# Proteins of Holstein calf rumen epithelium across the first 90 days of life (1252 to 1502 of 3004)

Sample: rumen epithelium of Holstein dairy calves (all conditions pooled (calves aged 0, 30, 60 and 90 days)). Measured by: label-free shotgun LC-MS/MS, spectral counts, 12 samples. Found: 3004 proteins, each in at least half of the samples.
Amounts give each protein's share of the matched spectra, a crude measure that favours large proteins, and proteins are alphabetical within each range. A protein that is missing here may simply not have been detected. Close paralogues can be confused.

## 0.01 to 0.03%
4221.1 – MHC class I antigen
A6QM09 – Ig-like domain-containing protein
ABHD6 – Monoacylglycerol lipase ABHD6
ABLIM1 – Actin binding LIM protein 1
ADD3 – Adducin 3
ADI1 – Acireductone dioxygenase
AFDN – Afadin
AGO2 – Protein argonaute-2
ALDH5A1 – Succinate-semialdehyde dehydrogenase
ALYREF – THO complex subunit 4
AP1M2 – AP-1 complex subunit mu-2
AP3M1 – AP-3 complex subunit mu-1
ARHGDIB – Rho GDP-dissociation inhibitor 2
ARHGEF1 – Rho guanine nucleotide exchange factor 1
ARL3 – ADP-ribosylation factor-like protein 3
ARPC5L – Actin-related protein 2/3 complex subunit 5-like protein
ATP2B1 – Calcium-transporting ATPase
ATP5MG – ATP synthase F(0) complex subunit g, mitochondrial
ATP6V1H – V-type proton ATPase subunit H
BICD2 – BICD cargo adaptor 2
BLMH – Bleomycin hydrolase
BOLA2B – BolA-like protein 2
BUB3 – Mitotic checkpoint protein BUB3
CALML5 – CALML5 protein
CARS1 – Cysteine--tRNA ligase, cytoplasmic
CAVIN3 – Caveolae-associated protein 3
CBS – Cystathionine beta-synthase
CBX3 – CBX3 protein
CCDC47 – PAT complex subunit CCDC47
CCDC6 – Coiled-coil domain containing 6
CD151 – CD151 antigen
CD2AP – CD2 associated protein
CD44 – CD44 antigen
CDC5L – Cell division cycle 5-like protein
CIP29 – SAP domain-containing ribonucleoprotein
CISD1 – CDGSH iron-sulfur domain-containing protein 1
CISD2 – CDGSH iron-sulfur domain-containing protein 2
CLIC3 – Chloride intracellular channel protein 3
CNN1 – Calponin-1
CNN2 – Calponin-2
CNPY2 – Canopy 2 homolog (Zebrafish)
COL3A1 – Collagen alpha-1(III) chain
COTL1 – Coactosin-like protein
CPSF6 – Cleavage and polyadenylation specificity factor subunit 6
CSK – Tyrosine-protein kinase CSK
CST6 – Cystatin E/M
CTBP1 – C-terminal binding protein 1
CTSB – Cathepsin B
CUL4A – Cullin 4A
DBT – Lipoamide acyltransferase component of branched-chain alpha-keto acid dehydrogenase complex, mitochondrial
DCI – Enoyl-CoA delta isomerase 1, mitochondrial
DCTN3 – Dynactin subunit 3
DDI2 – DNA damage inducible 1 homolog 2
DDT – D-dopachrome decarboxylase
DDX39A – Spliceosome RNA helicase DDX39B
DENR – Density-regulated protein
DSG1 – Desmoglein-1
EDF1 – Endothelial differentiation-related factor 1
EEA1 – Early endosome antigen 1
EFL1 – Elongation factor-like GTPase 1
EIF4E – Eukaryotic translation initiation factor 4E
ELOC – Elongin-C
ENAH – Protein enabled homolog
ERH – Enhancer of rudimentary homolog
EWSR1 – RNA-binding protein EWS
F11R – Junctional adhesion molecule A
FAM120A – Constitutive coactivator of PPAR-gamma-like protein 1
FAM3C – Protein FAM3C
FAM98B – Family with sequence similarity 98 member B
FBLIM1 – Filamin-binding LIM protein 1
FGFBP1 – Fibroblast growth factor-binding protein 1
FKBP10 – Peptidyl-prolyl cis-trans isomerase FKBP10
FKBP2 – Peptidyl-prolyl cis-trans isomerase FKBP2
FUBP3 – FUBP3 protein
FUCA1 – Tissue alpha-L-fucosidase
G5E513 – Ig mu chain C region
GATM – Glycine amidinotransferase, mitochondrial
GBE1 – 1,4-alpha-glucan-branching enzyme
GFPT1 – Glutamine--fructose-6-phosphate aminotransferase [isomerizing] 1
GMPPA – GDP-mannose pyrophosphorylase A
GNAI3 – Guanine nucleotide binding protein (G protein), alpha inhibiting activity polypeptide 3
GNB1 – Guanine nucleotide-binding protein G(I)/G(S)/G(T) subunit beta-1
GPD1L – Glycerol-3-phosphate dehydrogenase
GPHN – Gephyrin
GPS1 – COP9 signalosome complex subunit 1
GTF2I – General transcription factor II-I
H1-0 – Histone H1.0
H1-10 – H1.10 linker histone
H1-3 – Histone H1.3
HAGH – Hydroxyacylglutathione hydrolase, mitochondrial
HAPLN1 – Hyaluronan and proteoglycan link protein 1
HEBP1 – Heme-binding protein 1
HGS – Hepatocyte growth factor-regulated tyrosine kinase substrate
HNRNPA0 – Heterogeneous nuclear ribonucleoprotein A0
IDH3B – Isocitrate dehydrogenase [NAD] subunit beta, mitochondrial
IGF2R – Cation-independent mannose-6-phosphate receptor
IGK – IGK protein
IL1F5 – Interleukin-1
IMPA1 – Inositol monophosphatase 1
IPO7 – Importin 7
ITGAV – Integrin alpha-V
ITIH1 – Inter-alpha-trypsin inhibitor heavy chain H1
KHDRBS1 – KH domain-containing, RNA-binding, signal transduction-associated protein 1
KPNA6 – Importin subunit alpha-7
LAMP2 – Lysosome-associated membrane glycoprotein 2
LAMTOR1 – Ragulator complex protein LAMTOR1
LLGL2 – LLGL scribble cell polarity complex component 2
LOC104970173 – Tropomyosin alpha-3 chain
LOC515358 – PUA domain-containing protein
LOC515570 – Uncharacterized protein
LOC518437 – Transmembrane protease serine
LOC527068 – NADP-dependent oxidoreductase domain-containing protein
LOC534155 – Polypyrimidine tract-binding protein 3
LOC783020 – Sulfotransferase
LOC786410 – Serpin domain-containing protein
LRG1 – Leucine rich alpha-2-glycoprotein 1
LRPAP1 – LDL receptor related protein associated protein 1
MARCKS – Myristoylated alanine-rich C-kinase substrate
MAT2B – Methionine adenosyltransferase 2 subunit beta
MESD – LRP chaperone MESD
METTL26 – Methyltransferase-like 26
MOGS – Mannosyl-oligosaccharide glucosidase
MRI1 – Methylthioribose-1-phosphate isomerase
MTA2 – Metastasis associated 1 family member 2
MVD – Diphosphomevalonate decarboxylase
MX1 – Interferon-induced GTP-binding protein Mx1
MYDGF – Myeloid-derived growth factor
MYLK – Myosin light chain kinase, smooth muscle
NAA10 – N-alpha-acetyltransferase 10
NAP1L4 – Nucleosome assembly protein 1-like 4
NDRG2 – Protein NDRG2
NDUFA10 – NADH dehydrogenase [ubiquinone] 1 alpha subcomplex subunit 10, mitochondrial
NDUFA7 – NADH dehydrogenase [ubiquinone] 1 alpha subcomplex subunit 7
NDUFB7 – NADH dehydrogenase [ubiquinone] 1 beta subcomplex subunit 7
NDUFB8 – NADH dehydrogenase [ubiquinone] 1 beta subcomplex subunit 8, mitochondrial
NDUFC2 – NADH dehydrogenase [ubiquinone] 1 subunit C2
NDUFS6 – NADH dehydrogenase [ubiquinone] iron-sulfur protein 6, mitochondrial
NIPSNAP1 – Nipsnap homolog 1
NIPSNAP2 – Glioblastoma amplified sequence
NIPSNAP3A – Nipsnap homolog 3A (C. elegans)
NME3 – Nucleoside diphosphate kinase
NPEPL1 – Probable aminopeptidase NPEPL1
NUCB2 – Nucleobindin 2
NUP98 – Nuclear pore complex protein Nup98-Nup96
NUTF2 – Nuclear transport factor 2
OLFML1 – Olfactomedin like 1
OSBP – Oxysterol-binding protein
OXSR1 – Serine/threonine-protein kinase OSR1
P4HA1 – Prolyl 4-hydroxylase subunit alpha-1
PABPN1 – Polyadenylate-binding protein 2
PALLD – Palladin, cytoskeletal associated protein
PDAP1 – PDGFA associated protein 1
PDCD10 – Programmed cell death protein 10
PDK3 – Protein-serine/threonine kinase
PDXDC1 – Pyridoxal-dependent decarboxylase domain-containing protein 1
PFDN1 – Prefoldin subunit 1
PFDN5 – Prefoldin subunit 5
PGAM5 – Serine/threonine-protein phosphatase PGAM5, mitochondrial
PGM3 – Phosphoacetylglucosamine mutase
PMPCA – Mitochondrial-processing peptidase subunit alpha
PNPT1 – Polyribonucleotide nucleotidyltransferase 1, mitochondrial
PPCS – Phosphopantothenate--cysteine ligase
PPIH – Peptidyl-prolyl cis-trans isomerase H
PPME1 – Protein phosphatase methylesterase 1
PRXL2B – Prostamide/prostaglandin F synthase
PSAT1 – Phosphoserine aminotransferase
PSMB2 – Proteasome subunit beta type-2
PSMB7 – Proteasome subunit beta type-7
PSMD8 – 26S proteasome non-ATPase regulatory subunit 8
PSMD9 – 26S proteasome non-ATPase regulatory subunit 9
PTGES3 – Prostaglandin E synthase 3
PTGR3 – Prostaglandin reductase-3
PTRH2 – Peptidyl-tRNA hydrolase 2, mitochondrial
PURA – Purine rich element binding protein A
PURB – Purine rich element binding protein B
PYCR1 – Pyrroline-5-carboxylate reductase 1, mitochondrial
RAB10 – small monomeric GTPase
RAB21 – Ras-related protein Rab-21
RAB25 – Ras-related protein Rab-25
RAB27B – Ras-related protein Rab-27B
RAB5C – Ras-related protein Rab-5C
RANBP2 – E3 SUMO-protein ligase RanBP2
RAP1B – Ras-related protein Rap-1b
RBBP4 – Histone-binding protein RBBP4
RBM4 – RNA-binding protein 4
RHOG – Rho-related GTP-binding protein RhoG
RIDA – 2-iminobutanoate/2-iminopropanoate deaminase
RPL27A – Large ribosomal subunit protein uL15
RPL31 – Large ribosomal subunit protein eL31
RPL34 – Large ribosomal subunit protein eL34
RPL36 – Large ribosomal subunit protein eL36
RPL36A – Large ribosomal subunit protein eL42
RPS15 – Small ribosomal subunit protein uS19
RPS20 – Small ribosomal subunit protein uS10
RPS23 – Small ribosomal subunit protein uS12
RPS27 – Small ribosomal subunit protein eS27
S100A11 – Protein S100
SACM1L – Phosphatidylinositol-3-phosphatase SAC1
SAR1A – Small COPII coat GTPase SAR1A
SART3 – Spliceosome associated factor 3, U4/U6 recycling protein
SCEL – Sciellin
SEC61A1 – Protein transport protein Sec61 subunit alpha isoform 1
SEPTIN10 – Septin-10
SERPINB8 – Serpin B8
SERPINF2 – Alpha-2-antiplasmin
SERPING1 – Serpin family G member 1
SET – SET nuclear proto-onco
SF1 – Splicing factor 1
SH3BGRL3 – SH3 domain-binding glutamic acid-rich-like protein 3
SKIC8 – Superkiller complex protein 8
SLIRP – SRA stem-loop-interacting RNA-binding protein, mitochondrial
SMARCC2 – SWI/SNF related, matrix associated, actin dependent regulator of chromatin subfamily c member 2
SNRPA – U1 small nuclear ribonucleoprotein A
SNRPD3 – Small nuclear ribonucleoprotein Sm D3
SOD1 – Superoxide dismutase [Cu-Zn]
SORBS3 – Vinexin
SPARC – SPARC
SRI – Sorcin
SRP68 – Signal recognition particle subunit SRP68
SRP72 – Signal recognition particle subunit SRP72
SRRT – Serrate RNA effector molecule homolog
SRSF6 – Serine/arginine-rich splicing factor 6
SRSF7 – Serine/arginine-rich splicing factor 7
SRSF9 – Serine/arginine-rich splicing factor 9
SSR4 – Translocon-associated protein subunit delta
SSRP1 – FACT complex subunit SSRP1
STAU1 – Double-stranded RNA-binding protein Staufen homolog 1
STOM – Stomatin
STRN3 – Striatin-3
SUOX – Sulfite oxidase, mitochondrial
SUPT16H – FACT complex subunit
SURF4 – Surfeit locus protein 4
TBCA – Tubulin-specific chaperone A
TBCB – Tubulin-folding cofactor B
TBL1XR1 – F-box-like/WD repeat-containing protein TBL1XR1
TCEA1 – Transcription elongation factor A protein 1
TM9SF3 – Transmembrane 9 superfamily member
TMED7 – Transmembrane p24 trafficking protein 7
TMPRSS11A – Transmembrane protease serine
TMX3 – Protein disulfide-isomerase TMX3
TRNT1 – CCA tRNA nucleotidyltransferase 1, mitochondrial
TSTD1 – Thiosulfate sulfurtransferase like domain containing 1
TUBA1C – Tubulin alpha-1C chain
TUBA4A – Tubulin alpha-4A chain
UBE2I – Ubiquitin conjugating enzyme E2 I
UBR4 – Ubiquitin protein ligase E3 component n-recognin 4
USP15 – Ubiquitin carboxyl-terminal hydrolase 15
USP7 – Ubiquitin carboxyl-terminal hydrolase 7
VWA8 – von Willebrand factor A domain-containing protein 8
XDH – Xanthine dehydrogenase/oxidase
YKT6 – Synaptobrevin homolog YKT6